## Protein content of tibia and femur shaft bone from people with collagen type I osteogenesis imperfecta (rows 1–232 of 3718)

Pieces of diaphyseal bone from the tibia or femur were collected during corrective osteotomies in young patients whose osteogenesis imperfecta is caused by defects in COL1A1, the gene for the alpha-1 chain of type I collagen. Soft tissue was stripped off and the bone was ground to powder in liquid nitrogen before protein extraction. In the study these samples served as the comparison group for type XV osteogenesis imperfecta, the form caused by loss of WNT1 function.

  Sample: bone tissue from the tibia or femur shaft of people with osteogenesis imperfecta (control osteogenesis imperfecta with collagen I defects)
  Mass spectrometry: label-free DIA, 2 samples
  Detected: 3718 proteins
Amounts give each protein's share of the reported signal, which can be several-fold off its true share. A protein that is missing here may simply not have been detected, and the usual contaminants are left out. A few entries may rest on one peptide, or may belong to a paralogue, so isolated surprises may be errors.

Collagen alpha-1(I) chain (COL1A1) [P02452]: 52%; Collagen alpha-2(I) chain (COL1A2) [P08123]: 13%; Hemoglobin subunit alpha (HBA1) [P69905]: 2.5%; Histone H4 (H4C1) [P62805]: 1.7%; Immunoglobulin heavy constant gamma 1 (IGHG1) [P01857]: 1.4%; Collagen alpha-2(V) chain (COL5A2) [P05997]: 1.4%; Hemoglobin subunit beta (HBB) [P68871]: 0.98%; Histone H2A type 1 (H2AC11) [P0C0S8]: 0.9%; Lumican (LUM) [P51884]: 0.86%; Alpha-2-HS-glycoprotein (AHSG) [P02765]: 0.84%; Decorin (DCN) [P07585]: 0.79%; Osteomodulin (OMD) [Q99983]: 0.66%; Collagen alpha-1(III) chain (COL3A1) [P02461]: 0.64%; Albumin (ALB) [P02768]: 0.63%; Immunoglobulin heavy constant gamma 3 (IGHG3) [P01860]: 0.6%; Collagen alpha-1(V) chain (COL5A1) [P20908]: 0.52%; Biglycan (BGN) [P21810]: 0.52%; Histone H2B type 1-K (H2BC12) [O60814]: 0.51%.
Actin, cytoplasmic 1 (ACTB) [P60709]: 0.5%; CD44 antigen (CD44) [P16070]: 0.38%; Vimentin (VIM) [P08670]: 0.38%; Macrophage migration inhibitory factor (MIF) [P14174]: 0.34%; Immunoglobulin heavy constant alpha 1 (IGHA1) [P01876]: 0.34%; Pigment epithelium-derived factor (SERPINF1) [P36955]: 0.32%; Histone H1.4 (H1-4) [P10412]: 0.3%; Vitronectin (VTN) [P04004]: 0.26%; Fibulin-1 (FBLN1) [P23142]: 0.25%; Immunoglobulin heavy constant gamma 2 (IGHG2) [P01859]: 0.24%; Caveolae-associated protein 1 (CAVIN1) [Q6NZI2]: 0.23%; Chondroadherin (CHAD) [O15335]: 0.23%; Immunoglobulin lambda-like polypeptide 5 (IGLL5) [B9A064]: 0.23%; Transmembrane protein 119 (TMEM119) [Q4V9L6]: 0.21%; Collagen alpha-1(XII) chain (COL12A1) [Q99715]: 0.21%; Glyceraldehyde-3-phosphate dehydrogenase (GAPDH) [P04406]: 0.19%; Dermatopontin (DPT) [Q07507]: 0.18%; Collagen alpha-3(VI) chain (COL6A3) [P12111]: 0.15%.
Fibronectin (FN1) [P02751]: 0.15%; Fibromodulin (FMOD) [Q06828]: 0.14%; Alpha-1-antitrypsin (SERPINA1) [P01009]: 0.14%; Ubiquitin-ribosomal protein eS31 fusion protein (RPS27A) [P62979]: 0.14%; Apolipoprotein A-I (APOA1) [P02647]: 0.14%; Prothrombin (F2) [P00734]: 0.14%; Profilin-1 (PFN1) [P07737]: 0.13%; Galectin-1 (LGALS1) [P09382]: 0.12%; Osteopontin (SPP1) [P10451]: 0.12%; Peptidyl-prolyl cis-trans isomerase A (PPIA) [P62937]: 0.11%; Tetranectin (CLEC3B) [P05452]: 0.11%; Insulin-like growth factor 2 (IGF2) [P01344]: 0.1%; Periostin (POSTN) [Q15063]: 0.1%; Immunoglobulin kappa constant (IGKC) [P01834]: 0.099%; Collagen alpha-1(XXVIII) chain (COL28A1) [Q2UY09]: 0.096%; Tenascin (TNC) [P24821]: 0.096%; Hemopexin (HPX) [P02790]: 0.094%; Procollagen C-endopeptidase enhancer 1 (PCOLCE) [Q15113]: 0.093%.
Versican core protein (VCAN) [P13611]: 0.091%; Apolipoprotein A-II (APOA2) [P02652]: 0.09%; Collagen alpha-1(VI) chain (COL6A1) [P12109]: 0.089%; Serotransferrin (TF) [P02787]: 0.088%; Fibrinogen alpha chain (FGA) [P02671]: 0.087%; Tropomyosin alpha-4 chain (TPM4) [P67936]: 0.081%; Probable non-functional immunoglobulin kappa variable 3-7 (IGKV3-7) [A0A075B6H7]: 0.079%; Annexin A2 (ANXA2) [P07355]: 0.078%; Gelsolin (GSN) [P06396]: 0.077%; Collagen alpha-1(II) chain (COL2A1) [P02458]: 0.076%; Elongation factor 1-alpha 1 (EEF1A1) [P68104]: 0.073%; Lysozyme C (LYZ) [P61626]: 0.072%; Prolargin (PRELP) [P51888]: 0.07%; Aggrecan core protein (ACAN) [P16112]: 0.068%; Collagen alpha-1(XI) chain (COL11A1) [P12107]: 0.064%; Haptoglobin (HP) [P00738]: 0.063%; Collagen alpha-2(VI) chain (COL6A2) [P12110]: 0.063%; Tubulin alpha-1C chain (TUBA1C) [Q9BQE3]: 0.063%.
SPARC (SPARC) [P09486]: 0.061%; Matrix extracellular phosphoglycoprotein (MEPE) [Q9NQ76]: 0.06%; Immunoglobulin heavy variable 3-7 (IGHV3-7) [P01780]: 0.06%; Protein S100-A9 (S100A9) [P06702]: 0.058%; Transforming growth factor-beta-induced protein ig-h3 (TGFBI) [Q15582]: 0.057%; Heat shock cognate 71 kDa protein (HSPA8) [P11142]: 0.057%; Histone H1.5 (H1-5) [P16401]: 0.057%; Immunoglobulin heavy constant mu (IGHM) [P01871]: 0.057%; Collagen alpha-1(XXII) chain (COL22A1) [Q8NFW1]: 0.056%; Alpha-2-macroglobulin (A2M) [P01023]: 0.056%; Serpin H1 (SERPINH1) [P50454]: 0.056%; Alpha-1-acid glycoprotein 1 (ORM1) [P02763]: 0.055%; Immunoglobulin kappa variable 3-20 (IGKV3-20) [P01619]: 0.055%; Protein transport protein Sec23A (SEC23A) [Q15436]: 0.055%; Filamin-A (FLNA) [P21333]: 0.054%; Complement C1q subcomponent subunit A (C1QA) [P02745]: 0.053%; Dentin matrix acidic phosphoprotein 1 (DMP1) [Q13316]: 0.052%; Immunoglobulin lambda constant 2 (IGLC2) [P0DOY2]: 0.052%.
Annexin A5 (ANXA5) [P08758]: 0.052%; Thrombospondin-1 (THBS1) [P07996]: 0.048%; Nucleobindin-2 (NUCB2) [P80303]: 0.048%; Cystatin-B (CSTB) [P04080]: 0.047%; Complement C3 (C3) [P01024]: 0.047%; Basement membrane-specific heparan sulfate proteoglycan core protein (HSPG2) [P98160]: 0.046%; Tubulin beta chain (TUBB) [P07437]: 0.045%; Collagen alpha-2(XI) chain (COL11A2) [P13942]: 0.045%; Neuroblast differentiation-associated protein AHNAK (AHNAK) [Q09666]: 0.044%; Complement C1q subcomponent subunit B (C1QB) [P02746]: 0.044%; Fructose-bisphosphate aldolase A (ALDOA) [P04075]: 0.043%; Fibrillin-1 (FBN1) [P35555]: 0.043%; Prosaposin (PSAP) [P07602]: 0.043%; Insulin-like growth factor 1 (IGF1) [P05019]: 0.043%; C-type lectin domain family 11 member A (CLEC11A) [Q9Y240]: 0.042%; 2-oxoglutarate dehydrogenase complex component E1 (OGDH) [Q02218]: 0.042%; 14-3-3 protein zeta/delta (YWHAZ) [P63104]: 0.041%; Myoglobin (MB) [P02144]: 0.04%.
Collagen alpha-1(XIV) chain (COL14A1) [Q05707]: 0.039%; Apolipoprotein C-I (APOC1) [P02654]: 0.038%; Plasma protease C1 inhibitor (SERPING1) [P05155]: 0.038%; Carbonic anhydrase 3 (CA3) [P07451]: 0.038%; Proliferation marker protein Ki-67 (MKI67) [P46013]: 0.038%; Mimecan (OGN) [P20774]: 0.037%; Protein transport protein Sec31A (SEC31A) [O94979]: 0.037%; Alkaline phosphatase, tissue-nonspecific isozyme (ALPL) [P05186]: 0.037%; Immunoglobulin kappa variable 2-29 (IGKV2-29) [A2NJV5]: 0.036%; Four and a half LIM domains protein 1 (FHL1) [Q13642]: 0.036%; Filamin-B (FLNB) [O75369]: 0.036%; E3 ubiquitin-protein ligase Itchy homolog (ITCH) [Q96J02]: 0.036%; Protein S100-A11 (S100A11) [P31949]: 0.036%; Small ribosomal subunit protein eS25 (RPS25) [P62851]: 0.036%; Exocyst complex component 2 (EXOC2) [Q96KP1]: 0.036%; Immunoglobulin kappa variable 3D-11 (IGKV3D-11) [A0A0A0MRZ8]: 0.036%; Transthyretin (TTR) [P02766]: 0.034%; Caspase recruitment domain-containing protein 14 (CARD14) [Q9BXL6]: 0.034%.
Glucoside xylosyltransferase 2 (GXYLT2) [A0PJZ3]: 0.034%; Prelamin-A/C (LMNA) [P02545]: 0.034%; Heat shock protein beta-1 (HSPB1) [P04792]: 0.033%; Glutathione S-transferase LANCL1 (LANCL1) [O43813]: 0.033%; Actin, alpha skeletal muscle (ACTA1) [P68133]: 0.033%; Coagulation factor IX (F9) [P00740]: 0.032%; Cytochrome c oxidase subunit 5B, mitochondrial (COX5B) [P10606]: 0.032%; LIM and SH3 domain protein 1 (LASP1) [Q14847]: 0.032%; CLIP-associating protein 2 (CLASP2) [O75122]: 0.032%; Fibrinogen beta chain (FGB) [P02675]: 0.032%; EMILIN-1 (EMILIN1) [Q9Y6C2]: 0.031%; Heat shock protein HSP 90-beta (HSP90AB1) [P08238]: 0.031%; Collagen alpha-2(IV) chain (COL4A2) [P08572]: 0.031%; Inter-alpha-trypsin inhibitor heavy chain H1 (ITIH1) [P19827]: 0.031%; Plastin-3 (PLS3) [P13797]: 0.03%; Alpha-1-acid glycoprotein 2 (ORM2) [P19652]: 0.03%; Hemoglobin subunit delta (HBD) [P02042]: 0.03%; ATP synthase F(1) complex subunit delta, mitochondrial (ATP5F1D) [P30049]: 0.03%.
Abl interactor 1 (ABI1) [Q8IZP0]: 0.03%; Small ribosomal subunit protein eS10 (RPS10) [P46783]: 0.03%; Cathepsin D (CTSD) [P07339]: 0.03%; Protein S100-A4 (S100A4) [P26447]: 0.029%; Myristoylated alanine-rich C-kinase substrate (MARCKS) [P29966]: 0.029%; Insulin-like growth factor-binding protein 5 (IGFBP5) [P24593]: 0.029%; Flavin reductase (NADPH) (BLVRB) [P30043]: 0.028%; Poly(rC)-binding protein 1 (PCBP1) [Q15365]: 0.028%; Pyruvate kinase PKM (PKM) [P14618]: 0.028%; Integrin-binding sialoprotein (IBSP) [P21815]: 0.028%; Transmembrane glycoprotein NMB (GPNMB) [Q14956]: 0.027%; Beta-2-glycoprotein 1 (APOH) [P02749]: 0.027%; Kininogen-1 (KNG1) [P01042]: 0.027%; Alpha-actinin-1 (ACTN1) [P12814]: 0.027%; Tubulin alpha-4A chain (TUBA4A) [P68366]: 0.026%; Large ribosomal subunit protein uL15 (RPL27A) [P46776]: 0.026%; Tryptase beta-2 (TPSB2) [P20231]: 0.026%; Immunoglobulin heavy variable 3-74 (IGHV3-74) [A0A0B4J1X5]: 0.026%.
LIM and cysteine-rich domains protein 1 (LMCD1) [Q9NZU5]: 0.026%; Immunoglobulin kappa variable 4-1 (IGKV4-1) [P06312]: 0.025%; Cofilin-1 (CFL1) [P23528]: 0.025%; Adipocyte enhancer-binding protein 1 (AEBP1) [Q8IUX7]: 0.025%; Triosephosphate isomerase (TPI1) [P60174]: 0.025%; Moesin (MSN) [P26038]: 0.025%; Vitrin (VIT) [Q6UXI7]: 0.025%; Histone H1.0 (H1-0) [P07305]: 0.025%; Histone H2A.Z (H2AZ1) [P0C0S5]: 0.025%; Small ribosomal subunit protein uS10 (RPS20) [P60866]: 0.025%; Transgelin-2 (TAGLN2) [P37802]: 0.024%; Alpha-enolase (ENO1) [P06733]: 0.024%; Malate dehydrogenase, mitochondrial (MDH2) [P40926]: 0.024%; Peroxiredoxin-1 (PRDX1) [Q06830]: 0.024%; Myosin-9 (MYH9) [P35579]: 0.024%; Carbonic anhydrase 1 (CA1) [P00915]: 0.023%; Thy-1 membrane glycoprotein (THY1) [P04216]: 0.023%; Quinone oxidoreductase PIG3 (TP53I3) [Q53FA7]: 0.023%.
Endoplasmin (HSP90B1) [P14625]: 0.023%; Calponin-3 (CNN3) [Q15417]: 0.023%; ATP synthase F(1) complex subunit beta, mitochondrial (ATP5F1B) [P06576]: 0.023%; Clusterin (CLU) [P10909]: 0.022%; Peptidyl-prolyl cis-trans isomerase B (PPIB) [P23284]: 0.022%; Small ribosomal subunit protein RACK1 (RACK1) [P63244]: 0.022%; ADP-ribosylation factor 4 (ARF4) [P18085]: 0.022%; Small nuclear ribonucleoprotein Sm D3 (SNRPD3) [P62318]: 0.022%; Tenascin-N (TNN) [Q9UQP3]: 0.022%; ADP/ATP translocase 2 (SLC25A5) [P05141]: 0.022%; Small muscular protein (SMPX) [Q9UHP9]: 0.022%; Translocon-associated protein subunit delta (SSR4) [P51571]: 0.021%; GTP-binding nuclear protein Ran (RAN) [P62826]: 0.021%; Collectin-12 (COLEC12) [Q5KU26]: 0.021%; AP-2 complex subunit beta (AP2B1) [P63010]: 0.021%; Inter-alpha-trypsin inhibitor heavy chain H2 (ITIH2) [P19823]: 0.021%; Annexin A6 (ANXA6) [P08133]: 0.021%; Synaptophysin-like protein 1 (SYPL1) [Q16563]: 0.021%.
Ubiquitin-fold modifier 1 (UFM1) [P61960]: 0.02%; Serum amyloid P-component (APCS) [P02743]: 0.02%; ATP synthase F(0) complex subunit f, mitochondrial (ATP5MF) [P56134]: 0.02%; Peroxiredoxin-6 (PRDX6) [P30041]: 0.02%; Large ribosomal subunit protein uL11 (RPL12) [P30050]: 0.02%; ATP synthase F(1) complex subunit alpha, mitochondrial (ATP5F1A) [P25705]: 0.019%; Myosin light chain 1/3, skeletal muscle isoform (MYL1) [P05976]: 0.019%; Antithrombin-III (SERPINC1) [P01008]: 0.019%; Protein S100-A13 (S100A13) [Q99584]: 0.019%; Profilin-2 (PFN2) [P35080]: 0.019%; Inter-alpha-trypsin inhibitor heavy chain H4 (ITIH4) [Q14624]: 0.019%; Apolipoprotein D (APOD) [P05090]: 0.019%; C-type mannose receptor 2 (MRC2) [Q9UBG0]: 0.019%; Mitochondrial inner membrane m-AAA protease component AFG3L2 (AFG3L2) [Q9Y4W6]: 0.018%; Nucleoside diphosphate kinase A (NME1) [P15531]: 0.018%; Target of Nesh-SH3 (ABI3BP) [Q7Z7G0]: 0.018%; Asporin (ASPN) [Q9BXN1]: 0.018%; CD59 glycoprotein (CD59) [P13987]: 0.018%.
Matrix Gla protein (MGP) [P08493]: 0.018%; Dynein light chain roadblock-type 1 (DYNLRB1) [Q9NP97]: 0.018%; Protein CutA (CUTA) [O60888]: 0.018%; Annexin A1 (ANXA1) [P04083]: 0.018%; Protein disulfide-isomerase (P4HB) [P07237]: 0.017%; Adenylate kinase isoenzyme 1 (AK1) [P00568]: 0.017%; Collagen alpha-1(IV) chain (COL4A1) [P02462]: 0.017%; Guanine nucleotide-binding protein G(I)/G(S)/G(T) subunit beta-2 (GNB2) [P62879]: 0.017%; Acyl-CoA-binding protein (DBI) [P07108]: 0.017%; Olfactomedin-like protein 3 (OLFML3) [Q9NRN5]: 0.017%; Ribonuclease pancreatic (RNASE1) [P07998]: 0.017%; Complement C1q tumor necrosis factor-related protein 5 (C1QTNF5) [Q9BXJ0]: 0.017%; PDZ and LIM domain protein 5 (PDLIM5) [Q96HC4]: 0.016%; Small ubiquitin-related modifier 3 (SUMO3) [P55854]: 0.016%; Elongation factor 1-gamma (EEF1G) [P26641]: 0.016%; Guanine nucleotide-binding protein subunit alpha-13 (GNA13) [Q14344]: 0.016%.

Type I collagen chains dominate, as expected for bone matrix, alongside minor collagens (V, III, XII, VI) and small leucine-rich proteoglycans such as lumican, decorin, osteomodulin, biglycan, chondroadherin and fibromodulin. Bone-cell proteins such as osteopontin, periostin and TMEM119 also appear. Alpha-2-HS-glycoprotein, a plasma protein that binds bone mineral, is concentrated in the matrix. Hemoglobin, albumin and immunoglobulins reflect blood and marrow held within the bone.